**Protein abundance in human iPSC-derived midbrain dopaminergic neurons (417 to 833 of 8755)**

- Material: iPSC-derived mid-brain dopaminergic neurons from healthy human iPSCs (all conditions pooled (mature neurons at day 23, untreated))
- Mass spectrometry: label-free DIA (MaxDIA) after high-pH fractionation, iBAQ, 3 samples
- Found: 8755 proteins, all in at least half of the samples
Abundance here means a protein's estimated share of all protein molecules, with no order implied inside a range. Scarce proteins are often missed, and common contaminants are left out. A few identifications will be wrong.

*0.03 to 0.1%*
- Aconitate hydratase, mitochondrial (ACO2)
- Actin-related protein 3 (ACTR3)
- GTP:AMP phosphotransferase AK3, mitochondrial (AK3)
- Copper transport protein ATOX1 (ATOX1)
- Sodium/potassium-transporting ATPase subunit beta-3 (ATP1B3)
- T-complex protein 1 subunit delta (CCT4)
- T-complex protein 1 subunit eta (CCT7)
- CD99 antigen-like protein 2 (CD99L2)
- Cell division control protein 42 homolog (CDC42)
- Cytoskeleton-associated protein 4 (CKAP4)
- Clathrin heavy chain 1 (CLTC)
- COMM domain-containing protein 10 (COMMD10)
- Cytochrome c oxidase subunit 4 isoform 1, mitochondrial (COX4I1)
- Cytochrome c oxidase subunit 7A2, mitochondrial (COX7A2)
- Cytochrome c oxidase subunit 7C, mitochondrial (COX7C)
- Exportin-2 (CSE1L)
- Casein kinase II subunit beta (CSNK2B)
- Dynactin subunit 3 (DCTN3)
- Probable ATP-dependent RNA helicase DDX17 (DDX17)
- DnaJ homolog subfamily C member 11 (DNAJC11)
- Cytoplasmic dynein 1 light intermediate chain 1 (DYNC1LI1)
- Fatty acid synthase (FASN)
- Farnesyl pyrophosphate synthase (FDPS)
- Peptidyl-prolyl cis-trans isomerase FKBP3 (FKBP3)
- FAD-dependent oxidoreductase domain-containing protein 1 (FOXRED1)
- Gamma-aminobutyric acid receptor-associated protein-like 2 (GABARAPL2)
- Guanine nucleotide-binding protein G(q) subunit alpha (GNAQ)
- Histone H3-7 (H3-7)
- Probable E3 ubiquitin-protein ligase HECTD4 (HECTD4)
- Adenosine 5'-monophosphoramidase HINT3 (HINT3)
- Heat shock 70 kDa protein 4 (HSPA4)
- Importin subunit beta-1 (KPNB1)
- U6 snRNA-associated Sm-like protein LSm6 (LSM6)
- Myelin expression factor 2 (MYEF2)
- Myosin light polypeptide 6 (MYL6)
- Nucleosome assembly protein 1-like 4 (NAP1L4)
- RNA-binding protein Nova-1 (NOVA1)
- Oligosaccharyltransferase complex subunit OSTC (OSTC)
- Protein PBDC1 (PBDC1)
- Prenylcysteine oxidase 1 (PCYOX1)
- Protein disulfide-isomerase A4 (PDIA4)
- PRA1 family protein 2 (PRAF2)
- cAMP-dependent protein kinase catalytic subunit beta (PRKACB)
- cAMP-dependent protein kinase type II-alpha regulatory subunit (PRKAR2A)
- Proteasome subunit beta type-4 (PSMB4)
- 26S proteasome non-ATPase regulatory subunit 11 (PSMD11)
- Ras-related protein Rab-14 (RAB14)
- Histone-binding protein RBBP4 (RBBP4)
- Receptor expression-enhancing protein 5 (REEP5)
- Large ribosomal subunit protein eL29 (RPL29)
- Small ribosomal subunit protein eS10 (RPS10-NUDT3)
- RNA-splicing ligase RtcB homolog (RTCB)
- Septin-11 (SEPTIN11)
- SRA stem-loop-interacting RNA-binding protein, mitochondrial (SLIRP)
- Small nuclear ribonucleoprotein E (SNRPE)
- Small nuclear ribonucleoprotein F (SNRPF)
- Sorcin (SRI)
- Serine/arginine-rich splicing factor 4 (SRSF4)
- Transmembrane protein 33 (TMEM33)
- Cytochrome b-c1 complex subunit Rieske, mitochondrial (UQCRFS1/UQCRFS1P1)
- Synaptic vesicle membrane protein VAT-1 homolog-like (VAT1L)
- Transitional endoplasmic reticulum ATPase (VCP)
- Vacuolar ATPase assembly integral membrane protein VMA21 (VMA21)
- 14-3-3 protein eta (YWHAH)

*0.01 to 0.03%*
- Alanine--tRNA ligase, cytoplasmic (AARS1)
- Acetyl-CoA acetyltransferase, mitochondrial (ACAT1)
- ATP-citrate synthase (ACLY)
- Actin, alpha cardiac muscle 1 (ACTC1/ACTA2)
- Actinin alpha 4 (ACTN4)
- Beta-adducin (ADD2)
- Adenylate kinase 2, mitochondrial (AK2)
- Aldo-keto reductase family 1 member A1 (AKR1A1)
- Aldo-keto reductase family 1 member C1 (AKR1C1)
- Aflatoxin B1 aldehyde reductase member 2 (AKR7A2)
- Annexin A2 (ANXA2/ANXA2P2)
- AP-2 complex subunit alpha-1 (AP2A1)
- Apoptosis inhibitor 5 (API5)
- Adipocyte plasma membrane-associated protein (APMAP)
- ADP-ribosylation factor 4 (ARF4)
- ADP-ribosylation factor-like protein 3 (ARL3)
- Actin-related protein 2/3 complex subunit 2 (ARPC2)
- Actin-related protein 2/3 complex subunit 3 (ARPC3)
- Actin-related protein 2/3 complex subunit 5-like protein (ARPC5L)
- Acid ceramidase (ASAH1)
- Alpha-tubulin N-acetyltransferase 1 (ATAT1)
- Bifunctional purine biosynthesis protein ATIC (ATIC)
- Sarcoplasmic/endoplasmic reticulum calcium ATPase 2 (ATP2A2)
- Plasma membrane calcium-transporting ATPase 4 (ATP2B4)
- ATP synthase peripheral stalk subunit b, mitochondrial (ATP5PB)
- V-type proton ATPase subunit d 1 (ATP6V0D1)
- V-type proton ATPase subunit E 1 (ATP6V1E1)
- Attractin-like protein 1 (ATRNL1)
- B-cell receptor-associated protein 31 (BCAP31)
- Bleomycin hydrolase (BLMH)
- Seipin (BSCL2)
- Mitotic checkpoint protein BUB3 (BUB3)
- eIF5-mimic protein 2 (BZW1)
- Caprin-1 (CAPRIN1)
- Calcium-regulated heat-stable protein 1 (CARHSP1)
- Histone-arginine methyltransferase CARM1 (CARM1)
- Coiled-coil domain-containing protein 71 (CCDC71)
- OX-2 membrane glycoprotein (CD200)
- Leukocyte surface antigen CD47 (CD47)
- CD63 antigen (CD63)
- Hsp90 co-chaperone Cdc37 (CDC37)
- Cofilin-2 (CFL2)
- MICOS complex subunit MIC19 (CHCHD3)
- Chitinase domain-containing protein 1 (CHID1)
- Charged multivesicular body protein 1a (CHMP1A)
- UMP-CMP kinase (CMPK1)
- Cytosolic non-specific dipeptidase (CNDP2)
- Calponin-3 (CNN3)
- 2',3'-cyclic-nucleotide 3'-phosphodiesterase (CNP)
- CB1 cannabinoid receptor-interacting protein 1 (CNRIP1)
- Coronin-1A (CORO1A)
- Coronin-1C (CORO1C)
- Cytochrome c oxidase subunit 5A, mitochondrial (COX5A)
- Cleavage and polyadenylation specificity factor subunit 6 (CPSF6)
- Casein kinase II subunit alpha' (CSNK2A2)
- Catenin alpha-2 (CTNNA2)
- Catenin beta-1 (CTNNB1)
- Cathepsin B (CTSB)
- Src substrate cortactin (CTTN)
- Protein CutA (CUTA)
- CYFIP-related Rac1 interactor B (CYRIB)
- Dolichyl-diphosphooligosaccharide--protein glycosyltransferase subunit DAD1 (DAD1)
- Aspartate--tRNA ligase, cytoplasmic (DARS1)
- Drebrin (DBN1)
- Dolichyl-diphosphooligosaccharide--protein glycosyltransferase 48 kDa subunit (DDOST)
- D-dopachrome decarboxylase (DDT/DDTL)
- ATP-dependent RNA helicase DDX3X (DDX3X)
- Protein DEK (DEK)
- DNA fragmentation factor subunit alpha (DFFA)
- Dehydrogenase/reductase SDR family member 7 (DHRS7)
- ATP-dependent RNA helicase DHX15 (DHX15)
- Diablo IAP-binding mitochondrial protein (DIABLO)
- Dihydrolipoyl dehydrogenase, mitochondrial (DLD)
- Dynamin-1 (DNM1)
- Protein DPCD (DPCD)
- D-aminoacyl-tRNA deacylase 1 (DTD1)
- Dynein light chain roadblock-type 1 (DYNLRB1)
- Delta(3,5)-Delta(2,4)-dienoyl-CoA isomerase, mitochondrial (ECH1)
- Enoyl-CoA hydratase, mitochondrial (ECHS1)
- Enoyl-CoA delta isomerase 1, mitochondrial (ECI1)
- EGF-like repeat and discoidin I-like domain-containing protein 3 (EDIL3)
- Elongation factor 1-delta (EEF1D)
- Translation initiation factor eIF2B subunit gamma (EIF2B3)
- Eukaryotic translation initiation factor 3 subunit F (EIF3F)
- Eukaryotic initiation factor 4A-II (EIF4A2)
- Eukaryotic initiation factor 4A-III (EIF4A3)
- Eukaryotic translation initiation factor 4 gamma 1 (EIF4G1)
- Eukaryotic translation initiation factor 4 gamma 2 (EIF4G2)
- Eukaryotic translation initiation factor 5 (EIF5)
- ELAV-like protein 3 (ELAVL3)
- ELMO domain-containing protein 2 (ELMOD2)
- Elongin-C (ELOC)
- S-formylglutathione hydrolase (ESD)
- Protein FAM3C (FAM3C)
- Fumarate hydratase, mitochondrial (FH)
- Peptidyl-prolyl cis-trans isomerase FKBP2 (FKBP2)
- Peptidyl-prolyl cis-trans isomerase FKBP4 (FKBP4)
- RNA-binding protein FUS (FUS)
- Ras GTPase-activating protein-binding protein 2 (G3BP2)
- Neutral alpha-glucosidase AB (GANAB)
- Neuromodulin (GAP43)
- Stalled ribosome sensor GCN1 (GCN1)
- Gamma-glutamyl hydrolase (GGH)
- Glyoxalase domain-containing protein 4 (GLOD4)
- Glutaredoxin-1 (GLRX)
- Glutamate dehydrogenase 1, mitochondrial (GLUD1)
- Guanine nucleotide-binding protein subunit alpha-13 (GNA13)
- Guanine nucleotide-binding protein G(i) subunit alpha-3 (GNAI3)
- Guanine nucleotide-binding protein G(I)/G(S)/G(T) subunit beta-1 (GNB1)
- Guanine nucleotide-binding protein subunit gamma (GNG2)
- Glucosamine-6-phosphate deaminase 1 (GNPDA1)
- N-acetylglucosamine-6-sulfatase (GNS)
- Glycogen synthase kinase-3 beta (GSK3B)
- Eukaryotic peptide chain release factor GTP-binding subunit ERF3A (GSPT1)
- Glutathione S-transferase Mu 2 (GSTM2)
- Glutathione S-transferase omega-1 (GSTO1)
- Trifunctional enzyme subunit beta, mitochondrial (HADHB)
- Histidine--tRNA ligase, cytoplasmic (HARS1)
- Adenosine 5'-monophosphoramidase HINT1 (HINT1)
- High mobility group protein HMG-I/HMG-Y (HMGA1)
- High mobility group protein B2 (HMGB2)
- Heterogeneous nuclear ribonucleoprotein A0 (HNRNPA0)
- Heterogeneous nuclear ribonucleoprotein A3 (HNRNPA3)
- Heterogeneous nuclear ribonucleoprotein U-like protein 2 (HNRNPUL2)
- GTPase HRas (HRAS)
- 3-hydroxyacyl-CoA dehydrogenase type-2 (HSD17B10)
- Very-long-chain 3-oxoacyl-CoA reductase (HSD17B12)
- Inactive hydroxysteroid dehydrogenase-like protein 1 (HSDL1)
- Heat shock protein beta-1 (HSPB1)
- Hypoxia up-regulated protein 1 (HYOU1)
- Isoleucine--tRNA ligase, cytoplasmic (IARS1)
- Insulin-like growth factor 2 mRNA-binding protein 2 (IGF2BP2)
- Insulin-like growth factor 2 mRNA-binding protein 3 (IGF2BP3)
- MICOS complex subunit MIC60 (IMMT)
- Inositol monophosphatase 1 (IMPA1)
- Inosine-5'-monophosphate dehydrogenase 2 (IMPDH2)
- Immunity-related GTPase family Q protein (IRGQ)
- Inositol-3-phosphate synthase 1 (ISYNA1)
- Jupiter microtubule associated homolog 1 (JPT1)
- BTB/POZ domain-containing protein KCTD15 (KCTD15)
- Kinesin-like protein KIF2A (KIF2A)
- KICSTOR complex protein kaptin (KPTN)
- Ragulator complex protein LAMTOR2 (LAMTOR2)
- Protein lin-7 homolog A (LIN7A)
- Lamin-B2 (LMNB2)
- Leucine-rich repeat-containing protein 47 (LRRC47)
- Leucine-rich repeat-containing protein 49 (LRRC49)
- Leucine-rich repeat-containing protein 59 (LRRC59)
- Leucine-rich repeat transmembrane neuronal protein 2 (LRRTM2)
- U6 snRNA-associated Sm-like protein LSm2 (LSM2)
- U6 snRNA-associated Sm-like protein LSm7 (LSM7)
- U6 snRNA-associated Sm-like protein LSm8 (LSM8)
- Acyl-protein thioesterase 2 (LYPLA2)
- LYR motif-containing protein 2 (LYRM2)
- Melanoma-associated antigen D2 (MAGED2)
- Protein mago nashi homolog 2 (MAGOHB/MAGOH)
- Amine oxidase [flavin-containing] B (MAOB)
- Microtubule-associated protein 1 light chain 3 beta (MAP1LC3B/MAP1LC3B2)
- Microtubule-associated protein 6 (MAP6)
- MAP kinase-activated protein kinase 5 (MAPKAPK5)
- Microtubule-associated protein RP/EB family member 3 (MAPRE3)
- Serine/threonine-protein kinase MARK1 (MARK1)
- Methionine adenosyltransferase 2 subunit beta (MAT2B)
- Malignant T-cell-amplified sequence 1 (MCTS1)
- rRNA N(6)-adenosine-methyltransferase METTL5 (METTL5)
- Protein-L-histidine N-pros-methyltransferase (METTL9)
- Small ribosomal subunit protein mS40 (MRPS18B)
- Moesin (MSN)
- Cytochrome c oxidase subunit 2 (MT-CO2)
- Mitochondrial carrier homolog 2 (MTCH2)
- Protein LYRIC (MTDH)
- Myotrophin (MTPN)
- Myeloid-derived growth factor (MYDGF)
- MYG1 exonuclease (MYG1)
- Myosin-10 (MYH10)
- Myosin regulatory light chain 12A (MYL12A/MYL12B/MYL9)
- Myosin light chain 6B (MYL6B)
- Unconventional myosin-Va (MYO5A)
- Nucleosome assembly protein 1-like 1 (NAP1L1)
- Gamma-soluble NSF attachment protein (NAPG)
- Asparagine--tRNA ligase, cytoplasmic (NARS1)
- NADH dehydrogenase [ubiquinone] 1 alpha subcomplex subunit 2 (NDUFA2)
- Cytochrome c oxidase subunit NDUFA4 (NDUFA4)
- NADH dehydrogenase [ubiquinone] 1 alpha subcomplex subunit 5 (NDUFA5)
- NADH dehydrogenase [ubiquinone] 1 beta subcomplex subunit 1 (NDUFB1)
- NADH dehydrogenase [ubiquinone] 1 beta subcomplex subunit 10 (NDUFB10)
- NADH dehydrogenase [ubiquinone] 1 beta subcomplex subunit 3 (NDUFB3)
- Neudesin (NENF)
- Protein NipSnap homolog 3A (NIPSNAP3A)
- NAD(P) transhydrogenase, mitochondrial (NNT)
- Nucleolar protein 56 (NOP56)
- GTPase NRas (NRAS)
- Vesicle-fusing ATPase (NSF)
- NSFL1 cofactor p47 (NSFL1C)
- Nuclear ubiquitous casein and cyclin-dependent kinase substrate 1 (NUCKS1)
- Cleavage and polyadenylation specificity factor subunit 5 (NUDT21)
- Obg-like ATPase 1 (OLA1)
- Succinyl-CoA:3-ketoacid coenzyme A transferase 1, mitochondrial (OXCT1)
- Bifunctional phosphoribosylaminoimidazole carboxylase/phosphoribosylaminoimidazole succinocarboxamide synthetase (PAICS)
- Partitioning defective 6 homolog beta (PARD6B)
- Protein polybromo-1 (PBRM1)
- 28 kDa heat- and acid-stable phosphoprotein (PDAP1)
- Programmed cell death protein 5 (PDCD5)
- Phosducin-like protein 3 (PDCL3)
- Pyruvate dehydrogenase E1 component subunit alpha, somatic form, mitochondrial (PDHA1)
- Pyruvate dehydrogenase E1 component subunit beta, mitochondrial (PDHB)
- Prefoldin subunit 1 (PFDN1)
- Prefoldin subunit 5 (PFDN5)
- Prefoldin subunit 6 (PFDN6)
- ATP-dependent 6-phosphofructokinase, liver type (PFKL)
- ATP-dependent 6-phosphofructokinase, muscle type (PFKM)
- Membrane-associated progesterone receptor component 2 (PGRMC2)
- D-3-phosphoglycerate dehydrogenase (PHGDH)
- Phytanoyl-CoA hydroxylase-interacting protein-like (PHYHIPL)
- Peptidyl-prolyl cis-trans isomerase NIMA-interacting 1 (PIN1)
- Phosphatidylinositol transfer protein alpha isoform (PITPNA)
- Phosphomevalonate kinase (PMVK)
- Nuclear envelope pore membrane protein POM 121C (POM121C)
- Protein phosphatase methylesterase 1 (PPME1)
- Serine/threonine-protein phosphatase 2B catalytic subunit beta isoform (PPP3CB)
- cAMP-dependent protein kinase type I-alpha regulatory subunit (PRKAR1A)
- cAMP-dependent protein kinase type II-beta regulatory subunit (PRKAR2B)
- DNA-dependent protein kinase catalytic subunit (PRKDC)
- Protein arginine N-methyltransferase 1 (PRMT1)
- Pre-mRNA-processing factor 19 (PRPF19)
- Peroxiredoxin-like 2A (PRXL2A)
- PC4 and SFRS1-interacting protein (PSIP1)
- Proteasome subunit alpha type-1 (PSMA1)
- Proteasome subunit alpha type-5 (PSMA5)
- Proteasome subunit beta type-2 (PSMB2)
- Proteasome subunit beta type-5 (PSMB5)
- Proteasome subunit beta type-7 (PSMB7)
- 26S proteasome regulatory subunit 4 (PSMC1)
- 26S proteasome regulatory subunit 6A (PSMC3)
- 26S proteasome regulatory subunit 8 (PSMC5)
- 26S proteasome regulatory subunit 10B (PSMC6)
- 26S proteasome non-ATPase regulatory subunit 13 (PSMD13)
- 26S proteasome non-ATPase regulatory subunit 14 (PSMD14)
- 26S proteasome non-ATPase regulatory subunit 3 (PSMD3)
- 26S proteasome non-ATPase regulatory subunit 4 (PSMD4)
- 26S proteasome non-ATPase regulatory subunit 6 (PSMD6)
- 26S proteasome non-ATPase regulatory subunit 8 (PSMD8)
- Proteasome activator complex subunit 1 (PSME1)
- Paraspeckle component 1 (PSPC1)
- Protein tyrosine phosphatase type IVA 1 (PTP4A1)
- Poly(U)-binding-splicing factor PUF60 (PUF60)
- Glycogen phosphorylase, brain form (PYGB)
- Ras-related protein Rab-15 (RAB15)
- Ras-related protein Rab-33B (RAB33B)
- Ras-related protein Rab-3A (RAB3A)
- Guanine nucleotide exchange factor MSS4 (RABIF)
- Ras-related protein Ral-B (RALB)
- Ran-specific GTPase-activating protein (RANBP1)
- RNA-binding protein 14 (RBM14)
- RNA-binding protein 4B (RBM4B)
- RNA-binding protein 8A (RBM8A)
- Rho-related GTP-binding protein RhoB (RHOB)
- RNA-binding protein with serine-rich domain 1 (RNPS1)
- Large ribosomal subunit protein uL16 (RPL10/RPL10L)
- Large ribosomal subunit protein uL1 (RPL10A)
- Large ribosomal subunit protein eL20 (RPL18A)
- Large ribosomal subunit protein eL19 (RPL19)
- Large ribosomal subunit protein eL21 (RPL21)
- Large ribosomal subunit protein eL28 (RPL28)
- Large ribosomal subunit protein eL32 (RPL32)
- Large ribosomal subunit protein eL33 (RPL35A)
- Large ribosomal subunit protein eL42 (RPL36A)
- Large ribosomal subunit protein uL6 (RPL9)
- Dolichyl-diphosphooligosaccharide--protein glycosyltransferase subunit 1 (RPN1)
- Regulation of nuclear pre-mRNA domain-containing protein 1B (RPRD1B)
- Small ribosomal subunit protein uS15 (RPS13)
- Small ribosomal subunit protein eS24 (RPS24)
- Small ribosomal subunit protein uS7 (RPS5)
- Reticulon-1 (RTN1)
- Reticulon-4 (RTN4)
- RNA transcription, translation and transport factor protein (RTRAF)
- RuvB-like 1 (RUVBL1)
- SUMO-activating enzyme subunit 1 (SAE1)
- Serine--tRNA ligase, cytoplasmic (SARS1)
- Secretory carrier-associated membrane protein 5 (SCAMP5)
- Vesicle-trafficking protein SEC22b (SEC22B)
- Translocation protein SEC62 (SEC62)
- Septin-2 (SEPTIN2)
- Septin-7 (SEPTIN7)
- Serpin B9 (SERPINB9)
- Serpin H1 (SERPINH1)
- Splicing factor 3B subunit 3 (SF3B3)
- Vesicle transport protein SFT2C (SFT2D3)
- Sideroflexin-1 (SFXN1)
- Small glutamine-rich tetratricopeptide repeat-containing protein alpha (SGTA)
- SH2B adapter protein 1 (SH2B1)
- Adapter SH3BGRL (SH3BGRL)
- SH3 domain-binding glutamic acid-rich-like protein 3 (SH3BGRL3)
- Serine hydroxymethyltransferase, mitochondrial (SHMT2)
- Electrogenic aspartate/glutamate antiporter SLC25A13, mitochondrial (SLC25A13)
- Mitochondrial adenyl nucleotide antiporter SLC25A24 (SLC25A24)
- ADP/ATP translocase 1 (SLC25A4)
- Long-chain fatty acid transport protein 3 (SLC27A3)
- SWI/SNF complex subunit SMARCC2 (SMARCC2)
- Spermine synthase (SMS)
- U1 small nuclear ribonucleoprotein A (SNRPA)
- NHP2-like protein 1 (SNU13)
- Sorting nexin-12 (SNX12)
- Spectrin alpha chain, non-erythrocytic 1 (SPTAN1)
- Proto-oncogene tyrosine-protein kinase Src (SRC)
- Serine/arginine-rich splicing factor 9 (SRSF9)
- Lupus La protein (SSB)
- FACT complex subunit SSRP1 (SSRP1)
- Somatostatin (SST)
- Serine-threonine kinase receptor-associated protein (STRAP)
- Syntaxin-12 (STX12)
- Syntaxin-1B (STX1B)
- Syntaxin-7 (STX7)
- Succinate--CoA ligase [ADP-forming] subunit beta, mitochondrial (SUCLA2)
- Synaptophysin (SYP)
- TATA-binding protein-associated factor 2N (TAF15)
- Transgelin-2 (TAGLN2)
- TAR DNA-binding protein 43 (TARDBP)
- Very-long-chain enoyl-CoA reductase (TECR)
- Nucleolysin TIAR (TIAL1)
- Mitochondrial import inner membrane translocase subunit Tim13 (TIMM13)
- Transmembrane emp24 domain-containing protein 10 (TMED10)
- DGAT1/2-independent enzyme synthesizing storage lipids (TMEM68)
- Thioredoxin-related transmembrane protein 1 (TMX1)
- Transportin-1 (TNPO1)
- Mitochondrial import receptor subunit TOM40 homolog (TOMM40)
- DNA topoisomerase 2-beta (TOP2B)
- Tropomyosin alpha-3 chain (TPM3)
- Tropomyosin alpha-4 chain (TPM4)
- Tubulin polymerization-promoting protein family member 3 (TPPP3)
- Transformer-2 protein homolog alpha (TRA2A)
- Transformer-2 protein homolog beta (TRA2B)
- Heat shock protein 75 kDa, mitochondrial (TRAP1)
- Thioredoxin domain-containing protein 17 (TXNDC17)
- Splicing factor U2AF 35 kDa subunit (U2AF1)
- Splicing factor U2AF 65 kDa subunit (U2AF2)
- SUMO-activating enzyme subunit 2 (UBA2)
- Ubiquitin-like protein 5 (UBL5)
- Ubiquitin recognition factor in ER-associated degradation protein 1 (UFD1)
- Serine/threonine-protein kinase ULK3 (ULK3)
- Cytochrome b-c1 complex subunit 7 (UQCRB)
- Ubiquitin carboxyl-terminal hydrolase 5 (USP5)
- Vacuolar protein sorting-associated protein 28 homolog (VPS28)
- Vacuolar protein sorting-associated protein 35 (VPS35)
- Visinin-like protein 1 (VSNL1)
- Vacuolar protein sorting-associated protein VTA1 homolog (VTA1)
- WW domain-binding protein 2 (WBP2)
- WD repeat-containing protein 1 (WDR1)
- Tyrosine--tRNA ligase, cytoplasmic (YARS1)
- Y-box-binding protein 1 (YBX1)
- Protein YIPF4 (YIPF4)
- Synaptobrevin homolog YKT6 (YKT6)
- Zinc finger C2HC domain-containing protein 1A (ZC2HC1A)